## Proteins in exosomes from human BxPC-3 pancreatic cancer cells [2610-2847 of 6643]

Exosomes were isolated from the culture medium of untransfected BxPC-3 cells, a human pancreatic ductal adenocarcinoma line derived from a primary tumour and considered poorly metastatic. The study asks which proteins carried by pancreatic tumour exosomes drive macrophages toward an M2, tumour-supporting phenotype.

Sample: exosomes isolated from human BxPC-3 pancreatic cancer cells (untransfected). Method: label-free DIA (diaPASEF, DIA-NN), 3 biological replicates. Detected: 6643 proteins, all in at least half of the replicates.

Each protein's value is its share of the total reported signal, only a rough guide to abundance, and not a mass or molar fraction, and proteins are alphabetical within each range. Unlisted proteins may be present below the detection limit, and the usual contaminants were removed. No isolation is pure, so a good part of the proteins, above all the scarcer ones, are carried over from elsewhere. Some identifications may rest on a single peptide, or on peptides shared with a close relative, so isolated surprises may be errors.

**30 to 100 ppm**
ATP-dependent translocase ABCB1 (ABCB1): annotated in: cell membrane and apical cell membrane; Complex I assembly factor ACAD9, mitochondrial (ACAD9): annotated in: mitochondrion; Adenylate cyclase type 7 (ADCY7): annotated in: membrane; Adenylate cyclase type 9 (ADCY9): annotated in: cell membrane; Adhesion G protein-coupled receptor L2 (ADGRL2): annotated in: postsynaptic cell membrane; Afadin (AFDN): annotated in: cell junction and adherens junction; Arf-GAP with GTPase, ANK repeat and PH domain-containing protein 3 (AGAP3): annotated in: cytoplasm; 1-acyl-sn-glycerol-3-phosphate acyltransferase beta (AGPAT2): annotated in: endoplasmic reticulum; Cytosolic 10-formyltetrahydrofolate dehydrogenase (ALDH1L1): annotated in: cytoplasm and cytosol; Arachidonate 5-lipoxygenase-activating protein (ALOX5AP): annotated in: nucleus and endoplasmic reticulum; AMP deaminase 2 (AMPD2); Anaphase-promoting complex subunit 5 (ANAPC5): annotated in: nucleus and cytoplasm; Anaphase-promoting complex subunit 7 (ANAPC7): annotated in: cytoplasm and cytoskeleton; Brefeldin A-inhibited guanine nucleotide-exchange protein 2 (ARFGEF2): annotated in: cytoplasm and membrane; Rho GTPase-activating protein 15 (ARHGAP15): annotated in: cytoplasm and membrane; Rho GTPase-activating protein 27 (ARHGAP27): annotated in: cytoplasm and membrane; Rho GTPase-activating protein 31 (ARHGAP31): annotated in: cell projection and lamellipodium; Activating signal cointegrator 1 complex subunit 3 (ASCC3): annotated in: nucleus and cytoplasm; Outer mitochondrial transmembrane helix translocase (ATAD1): annotated in: mitochondrion and peroxisome; ATPase family AAA domain-containing protein 3A (ATAD3A): annotated in: mitochondrion; Calcium-transporting ATPase type 2C member 1 (ATP2C1): annotated in: Golgi; V-type proton ATPase subunit D (ATP6V1D): annotated in: membrane and cytoplasmic vesicle; Attractin (ATRN): annotated in: cell membrane and secreted; Ataxin-3 (ATXN3): annotated in: nucleus and lysosome; Branched-chain-amino-acid aminotransferase, cytosolic (BCAT1): annotated in: cytoplasm.
Transcription factor TFIIIB component B'' homolog (BDP1): annotated in: nucleus; Peregrin (BRPF1): annotated in: nucleus and chromosome; Bystin (BYSL): annotated in: cytoplasm and nucleus; Complement C1q subcomponent subunit B (C1QB): annotated in: secreted and cell surface; C4b-binding protein beta chain (C4BPB): annotated in: secreted; Calcium/calmodulin-dependent protein kinase type II subunit gamma (CAMK2G): annotated in: sarcoplasmic reticulum membrane; Cathelicidin antimicrobial peptide (CAMP): annotated in: secreted and vesicle; Cysteine--tRNA ligase, cytoplasmic (CARS1): annotated in: cytoplasm; Coiled-coil domain-containing protein 6 (CCDC6): annotated in: cytoplasm and cytoskeleton; Coiled-coil domain-containing protein 66 (CCDC66): annotated in: cytoplasm and cytoskeleton; Cell division cycle protein 16 homolog (CDC16): annotated in: cytoplasm and cytoskeleton; Inhibitor of nuclear factor kappa-B kinase subunit alpha (CHUK): annotated in: cytoplasm and nucleus; CCR4-NOT transcription complex subunit 7 (CNOT7): annotated in: nucleus and cytoplasm; CCR4-NOT transcription complex subunit 9 (CNOT9): annotated in: nucleus and cytoplasm; Collagen alpha-1(IV) chain (COL4A1): annotated in: secreted and extracellular space; COMM domain-containing protein 3 (COMMD3): annotated in: cytoplasm and nucleus; Coatomer subunit epsilon (COPE): annotated in: cytoplasm and Golgi; Cleavage and polyadenylation specificity factor subunit 3 (CPSF3): annotated in: nucleus; Cleavage stimulation factor subunit 2 (CSTF2): annotated in: nucleus; Carboxy-terminal domain RNA polymerase II polypeptide A small phosphatase 1 (CTDSP1): annotated in: nucleus; Beta-catenin-like protein 1 (CTNNBL1): annotated in: nucleus and cytoplasm; Plasma membrane ascorbate-dependent reductase CYBRD1 (CYBRD1): annotated in: cell membrane and apical cell membrane; Dynactin subunit 2 (DCTN2): annotated in: cytoplasm and cytoskeleton; Dynactin subunit 4 (DCTN4): annotated in: cytoplasm and cytoskeleton; ATP-dependent RNA helicase DDX24 (DDX24): annotated in: cytoplasm and nucleus.
Diacylglycerol kinase zeta (DGKZ): annotated in: nucleus and cytoplasm; Disks large homolog 1 (DLG1): annotated in: cell membrane and basolateral cell membrane; DnaJ homolog subfamily C member 5 (DNAJC5): annotated in: cytoplasm and cytosol; DNA damage-regulated autophagy modulator protein 2 (DRAM2): annotated in: lysosome and photoreceptor inner segment; Early endosome antigen 1 (EEA1): annotated in: cytoplasm and early endosome membrane; EH domain-binding protein 1-like protein 1 (EHBP1L1): annotated in: endosome; Interferon-induced, double-stranded RNA-activated protein kinase (EIF2AK2): annotated in: cytoplasm and nucleus; Very long chain fatty acid elongase 1 (ELOVL1): annotated in: endoplasmic reticulum; Elongator complex protein 1 (ELP1): annotated in: cytoplasm and nucleus; Elongator complex protein 2 (ELP2): annotated in: cytoplasm and nucleus; ER membrane protein complex subunit 8 (EMC8): annotated in: endoplasmic reticulum; Epidermal growth factor receptor kinase substrate 8 (EPS8): annotated in: cytoplasm and cell cortex; Exocyst complex component 5 (EXOC5): annotated in: cytoplasm and midbody; Exosome complex component 10 (EXOSC10): annotated in: cytoplasm and nucleus; Exosome complex component RRP45 (EXOSC9): annotated in: cytoplasm and nucleus; Coagulation factor XI (F11): annotated in: secreted; Coagulation factor VIII (F8): annotated in: secreted and extracellular space; Acyl-CoA (8-3)-desaturase (FADS1): annotated in: endoplasmic reticulum and mitochondrion; Constitutive coactivator of PPAR-gamma-like protein 1 (FAM120A): annotated in: cytoplasm and cell membrane; Protein FAM91A1 (FAM91A1): annotated in: Golgi and cytoplasmic vesicle; Protein FAM98A (FAM98A); Mitochondrial fission 1 protein (FIS1): annotated in: mitochondrion and peroxisome; Galactose mutarotase (GALM): annotated in: cytoplasm; Transcriptional repressor p66-beta (GATAD2B): annotated in: nucleus and chromosome; Gem-associated protein 5 (GEMIN5): annotated in: nucleus and nucleoplasm.
Golgi to ER traffic protein 4 homolog (GET4): annotated in: cytoplasm and cytosol; ADP-ribosylation factor-binding protein GGA1 (GGA1): annotated in: Golgi and endosome membrane; Glycerol kinase (GK): annotated in: mitochondrion and nucleus; Cytokine-like nuclear factor N-PAC (GLYR1): annotated in: nucleus and chromosome; Glia maturation factor beta (GMFB); GEM-interacting protein (GMIP); Guanine nucleotide-binding protein subunit alpha-15 (GNA15); Neuronal membrane glycoprotein M6-a (GPM6A): annotated in: cell membrane and cell projection; Alanine aminotransferase 2 (GPT2); GRB2-related adapter protein (GRAP): annotated in: membrane and synapse; Probable E3 ubiquitin-protein ligase HERC1 (HERC1): annotated in: membrane and cytoplasm; Hexokinase-2 (HK2): annotated in: mitochondrion and cytoplasm; Histone PARylation factor 1 (HPF1): annotated in: chromosome and nucleus; 3-hydroxyacyl-CoA dehydrogenase type-2 (HSD17B10): annotated in: mitochondrion; Interferon-related developmental regulator 2 (IFRD2); Integrator complex subunit 11 (INTS11): annotated in: nucleus and cytoplasm; Ras GTPase-activating-like protein IQGAP3 (IQGAP3); Kelch repeat and BTB domain-containing protein 11 (KBTBD11); Kinesin-like protein KIF9 (KIF9): annotated in: cytoplasm and cytoskeleton; Kinesin-like protein KIFC1 (KIFC1): annotated in: nucleus and cytoplasm; Kinetochore-associated protein 1 (KNTC1): annotated in: cytoplasm and nucleus; Lysophosphatidylcholine acyltransferase 1 (LPCAT1): annotated in: endoplasmic reticulum and Golgi; Lysophosphatidylcholine acyltransferase 2 (LPCAT2): annotated in: endoplasmic reticulum and Golgi; Leucine-rich repeat flightless-interacting protein 2 (LRRFIP2); Mannosyl-oligosaccharide 1,2-alpha-mannosidase IA (MAN1A1): annotated in: Golgi.
Microtubule-associated protein 1 light chain 3 beta 2 (MAP1LC3B2): annotated in: cytoplasmic vesicle and autophagosome membrane; Mitogen-activated protein kinase kinase kinase kinase 1 (MAP4K1); Mediator of RNA polymerase II transcription subunit 4 (MED4): annotated in: nucleus; Microfibrillar-associated protein 1 (MFAP1): annotated in: nucleus; MIT domain-containing protein 1 (MITD1): annotated in: late endosome membrane and midbody; Matrilysin (MMP7): annotated in: secreted and extracellular space; C-type mannose receptor 2 (MRC2): annotated in: membrane; Large ribosomal subunit protein mL39 (MRPL39): annotated in: mitochondrion; Mucin-6 (MUC6): annotated in: secreted; Myeloid-associated differentiation marker (MYADM): annotated in: membrane; Unconventional myosin-XVB (MYO15B): annotated in: cytoplasm; NAD kinase 2, mitochondrial (NADK2): annotated in: mitochondrion; Nibrin (NBN): annotated in: nucleus and chromosome; Condensin complex subunit 3 (NCAPG): annotated in: nucleus and cytoplasm; Nuclear cap-binding protein subunit 1 (NCBP1): annotated in: nucleus and cytoplasm; Nuclear receptor coactivator 7 (NCOA7): annotated in: nucleus; NADH dehydrogenase [ubiquinone] 1 alpha subcomplex subunit 5 (NDUFA5): annotated in: mitochondrion; NADH dehydrogenase [ubiquinone] 1 alpha subcomplex subunit 9, mitochondrial (NDUFA9): annotated in: mitochondrion; NADH dehydrogenase [ubiquinone] 1 beta subcomplex subunit 5, mitochondrial (NDUFB5): annotated in: mitochondrion; Neudesin (NENF): annotated in: secreted and extracellular space; Protein NipSnap homolog 2 (NIPSNAP2): annotated in: mitochondrion; Protein NipSnap homolog 3A (NIPSNAP3A): annotated in: cytoplasm and cytosol; Deaminated glutathione amidase (NIT1): annotated in: mitochondrion and cytoplasm; Notchless protein homolog 1 (NLE1): annotated in: nucleus and nucleolus; Nucleolar complex protein 2 homolog (NOC2L): annotated in: nucleus and nucleoplasm.
Nucleolar protein 10 (NOL10): annotated in: nucleus and nucleolus; Protein FAN (NSMAF); NudC domain-containing protein 1 (NUDCD1): annotated in: cytoplasm and nucleus; Nuclear pore complex protein Nup107 (NUP107): annotated in: nucleus and nuclear pore complex; Protein O-GlcNAcase (OGA): annotated in: nucleus and cytoplasm; Mimecan (OGN): annotated in: secreted and extracellular space; Oligosaccharyltransferase complex subunit OSTC (OSTC): annotated in: endoplasmic reticulum and membrane; P2X purinoceptor 7 (P2RX7): annotated in: cell membrane; Phosphoprotein associated with glycosphingolipid-enriched microdomains 1 (PAG1): annotated in: cell membrane; Polyadenylate-binding protein-interacting protein 1 (PAIP1): annotated in: cytoplasm; Lymphokine-activated killer T-cell-originated protein kinase (PBK); Astrocytic phosphoprotein PEA-15 (PEA15): annotated in: cytoplasm; Protein pelota homolog (PELO): annotated in: cytoplasm; Prefoldin subunit 5 (PFDN5): annotated in: nucleus and cytoplasm; PHD finger protein 6 (PHF6): annotated in: nucleus and nucleolus; Phosphatidylinositol 3-kinase regulatory subunit alpha (PIK3R1); Phosphatidylinositol 5-phosphate 4-kinase type-2 gamma (PIP4K2C): annotated in: endoplasmic reticulum and cytoplasm; Group IID secretory phospholipase A2 (PLA2G2D): annotated in: secreted; Tissue-type plasminogen activator (PLAT): annotated in: secreted and extracellular space; Pyridoxal phosphate homeostasis protein (PLPBP); DNA-directed RNA polymerase II subunit RPB11-a (POLR2J): annotated in: nucleus; DNA-directed RNA polymerases I, II, and III subunit RPABC4 (POLR2K): annotated in: nucleus and nucleolus; DNA-directed RNA polymerases I, II, and III subunit RPABC5 (POLR2L): annotated in: nucleus and nucleolus; DNA-directed RNA polymerase III subunit RPC1 (POLR3A): annotated in: nucleus and cytoplasm; Ribonucleases P/MRP protein subunit POP1 (POP1): annotated in: nucleus and nucleolus.
Protein phosphatase 1 regulatory subunit 3F (PPP1R3F): annotated in: membrane; Nuclear inhibitor of protein phosphatase 1 (PPP1R8): annotated in: nucleus and cytoplasm; Protein kinase C alpha type (PRKCA): annotated in: cytoplasm and cell membrane; Pre-mRNA-processing factor 39 (PRPF39): annotated in: nucleus; 26S proteasome non-ATPase regulatory subunit 10 (PSMD10): annotated in: cytoplasm and nucleus; Serine/threonine-protein phosphatase 2A activator (PTPA): annotated in: cytoplasm and nucleus; Tyrosine-protein phosphatase non-receptor type 1 (PTPN1): annotated in: endoplasmic reticulum; Pseudouridylate synthase 1 homolog (PUS1): annotated in: mitochondrion and nucleus; Poliovirus receptor (PVR): annotated in: cell membrane and secreted; Paxillin (PXN): annotated in: cytoplasm and cytoskeleton; Queuosine 5'-phosphate N-glycosylase/hydrolase (QNG1); Ras-related protein Rab-22A (RAB22A): annotated in: endosome membrane and cell membrane; Retinoic acid receptor responder protein 2 (RARRES2): annotated in: secreted; Ras GTPase-activating protein 3 (RASA3): annotated in: cell membrane; RNA-binding protein 34 (RBM34): annotated in: nucleus and nucleolus; Retinol dehydrogenase 11 (RDH11): annotated in: endoplasmic reticulum; Receptor expression-enhancing protein 5 (REEP5): annotated in: endoplasmic reticulum and sarcoplasmic reticulum membrane; Ribonuclease H2 subunit A (RNASEH2A): annotated in: nucleus; E3 ubiquitin-protein ligase RNF114 (RNF114): annotated in: cytoplasm and nucleus; E3 ubiquitin-protein ligase RNF130 (RNF130): annotated in: membrane and cytoplasm; E3 ubiquitin-protein ligase BRE1A (RNF20): annotated in: nucleus; E3 ubiquitin-protein ligase BRE1B (RNF40): annotated in: nucleus; Ribosomal RNA-processing protein 7 homolog A (RRP7A): annotated in: nucleus and nucleolus; Ribosome biogenesis regulatory protein homolog (RRS1): annotated in: nucleus and nucleolus; Reticulon-3 (RTN3): annotated in: endoplasmic reticulum and Golgi.
Protein S100-A1 (S100A1): annotated in: cytoplasm and sarcoplasmic reticulum; Sec1 family domain-containing protein 1 (SCFD1): annotated in: cytoplasm and endoplasmic reticulum; Syndecan-4 (SDC4): annotated in: membrane and secreted; Protein transport protein Sec24B (SEC24B): annotated in: cytoplasmic vesicle and copii-coated vesicle membrane; Protein transport protein Sec61 subunit gamma (SEC61G): annotated in: endoplasmic reticulum; Serine incorporator 5 (SERINC5): annotated in: cell membrane and cytoplasm; Plasma protease C1 inhibitor (SERPING1): annotated in: secreted; SHC SH2 domain-binding protein 1 (SHCBP1): annotated in: midbody and cytoplasm; Serine/threonine-protein kinase SIK2 (SIK2): annotated in: cytoplasm and endoplasmic reticulum; Signal-induced proliferation-associated protein 1 (SIPA1): annotated in: nucleus and cytoplasm; Tyrosine-protein phosphatase non-receptor type substrate 1 (SIRPA): annotated in: membrane; Mitochondrial dicarboxylate carrier (SLC25A10): annotated in: mitochondrion; Solute carrier family 67 member A1 (SLC67A1): annotated in: apical cell membrane; Schlafen family member 11 (SLFN11): annotated in: nucleus and chromosome; SAFB-like transcription modulator (SLTM): annotated in: nucleus; Survival motor neuron protein (SMN1): annotated in: nucleus and gem; Msx2-interacting protein (SPEN): annotated in: nucleus; Splicing regulatory glutamic acid and lysine rich protein 1 (SREK1); Serine/arginine-rich splicing factor 11 (SRSF11): annotated in: nucleus; Cohesin subunit SA-2 (STAG2): annotated in: nucleus and chromosome; Serine/threonine-protein kinase 38 (STK38): annotated in: nucleus and cytoplasm; Succinate--CoA ligase [GDP-forming] subunit beta, mitochondrial (SUCLG2): annotated in: mitochondrion; Small ubiquitin-related modifier 1 (SUMO1): annotated in: nucleus and cytoplasm; TBC1 domain family member 10B (TBC1D10B): annotated in: cytoplasm and cell membrane; Tubulin-folding cofactor B (TBCB): annotated in: cytoplasm and cytoskeleton.
Tubulin-specific chaperone E (TBCE): annotated in: cytoplasm and cytoskeleton; Transcription elongation factor A protein 1 (TCEA1): annotated in: nucleus; Telomerase protein component 1 (TEP1): annotated in: nucleus and chromosome; Testin (TES): annotated in: cytoplasm and cell junction; Thimet oligopeptidase (THOP1): annotated in: cytoplasm; Protein kish-A (TMEM167A): annotated in: Golgi; Mitochondrial import receptor subunit TOM70 (TOMM70): annotated in: mitochondrion; Torsin-4A (TOR4A): annotated in: membrane; Trafficking protein particle complex subunit 12 (TRAPPC12): annotated in: endoplasmic reticulum and nucleus; Trafficking protein particle complex subunit 13 (TRAPPC13); Three-prime repair exonuclease 1 (TREX1): annotated in: nucleus and cytoplasm; E3 ubiquitin-protein ligase TRIM32 (TRIM32): annotated in: cytoplasm and mitochondrion; Transient receptor potential cation channel subfamily V member 2 (TRPV2): annotated in: cell membrane and cytoplasm; Thiosulfate sulfurtransferase (TST): annotated in: mitochondrion; Gamma-tubulin complex component 3 (TUBGCP3): annotated in: cytoplasm and cytoskeleton; Thioredoxin domain-containing protein 5 (TXNDC5): annotated in: endoplasmic reticulum; Thioredoxin reductase 1, cytoplasmic (TXNRD1): annotated in: cytoplasm and nucleus; NEDD8-activating enzyme E1 catalytic subunit (UBA3); Ubiquitin-associated and SH3 domain-containing protein B (UBASH3B): annotated in: cytoplasm and nucleus; Ubiquitin-conjugating enzyme E2 H (UBE2H); Ubiquitin-conjugating enzyme E2 Q1 (UBE2Q1): annotated in: nucleus and cell projection; E3 ubiquitin-protein ligase UBR5 (UBR5): annotated in: nucleus and cytoplasm; UBX domain-containing protein 1 (UBXN1): annotated in: cytoplasm; Ubiquitin-conjugating enzyme E2 variant 3 (UEVLD); Protein unc-45 homolog A (UNC45A): annotated in: cytoplasm and perinuclear region.
Regulator of nonsense transcripts 2 (UPF2): annotated in: cytoplasm and perinuclear region; Ubiquitin carboxyl-terminal hydrolase 47 (USP47): annotated in: cytoplasm; Vesicle-associated membrane protein-associated protein B/C (VAPB): annotated in: endoplasmic reticulum; Versican core protein (VCAN): annotated in: secreted and extracellular space; Spermatogenesis-defective protein 39 homolog (VIPAS39): annotated in: cytoplasm and cytoplasmic vesicle; Vam6/Vps39-like protein (VPS39): annotated in: cytoplasm and lysosome; WD repeat-containing protein 18 (WDR18): annotated in: nucleus and nucleolus; WD repeat-containing protein 44 (WDR44): annotated in: cytoplasm and cytosol; WD repeat-containing protein 48 (WDR48): annotated in: nucleus and cytoplasm; WD repeat-containing protein 81 (WDR81): annotated in: early endosome membrane and late endosome membrane; WD repeat domain phosphoinositide-interacting protein 2 (WIPI2): annotated in: preautophagosomal structure membrane; Zinc-regulated GTPase metalloprotein activator 1B (ZNG1B): annotated in: nucleus; Centromere/kinetochore protein zw10 homolog (ZW10): annotated in: cytoplasm and endoplasmic reticulum.